**Polar and acidic metabolites in colon tissue of wild-type C57BL/6 mice (HILIC negative mode)**

Flash-frozen colon from untreated wild-type C57BL/6 mice was extracted and measured with a targeted HILIC triple-quadrupole panel in negative ion mode, which covers organic acids, nucleobases, sugars and bile acids. The mice were controls in a study of aconitate decarboxylase 1, the enzyme that produces itaconate.

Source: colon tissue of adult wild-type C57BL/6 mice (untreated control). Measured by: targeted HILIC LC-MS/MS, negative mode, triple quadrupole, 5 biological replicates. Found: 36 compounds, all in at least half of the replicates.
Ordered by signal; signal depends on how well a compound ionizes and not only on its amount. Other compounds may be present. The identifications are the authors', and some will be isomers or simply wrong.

  Lactic acid
  Malic acid
  Xanthine
  Hypoxanthine
  Uracil
  Hexose
  Uric acid
  Linoleic acid
  Inositol
  Glutamic acid
  Citric acid
  Nicotinic acid
  Fumaric acid
  Pantothenic acid
  Glutaric acid
  Aspartic acid
  Citraconic acid or Itaconic acid
  Sorbitol
  Glutathione disulfide
  Pyruvic acid
  Inosine
  Leucic acid
  Adipic acid
  Allantoin
  Glycochenodeoxycholic acid
  Uridine
  Oxalic acid
  Orotic acid
  N-Acetylglycine
  Maleic acid
  Citrulline
  Chenodeoxycholic acid
  AMP
  Myristic acid
  Margaric acid
  Homovanillic acid

Lactate is the leading signal, followed by malate and the purine catabolites xanthine and hypoxanthine. The bile acids chenodeoxycholic and glycochenodeoxycholic acid likely come from the luminal contents. Itaconic acid is not separated from its isomer citraconic acid in this assay.